**Trypanosoma cruzi C4B63_17g73 (Protein phosphatase methylesterase 1)**

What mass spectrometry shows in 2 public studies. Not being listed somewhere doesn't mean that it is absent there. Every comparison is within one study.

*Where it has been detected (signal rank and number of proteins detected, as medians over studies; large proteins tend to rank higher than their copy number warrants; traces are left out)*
cultured cells (Trypanosoma cruzi with Rattus norvegicus): rank 1200 of 3100 (1 study)
cultured cells: rank 1200 of 3200 (1 study)
trypomastigotes: rank 1500 of 2300 (1 study)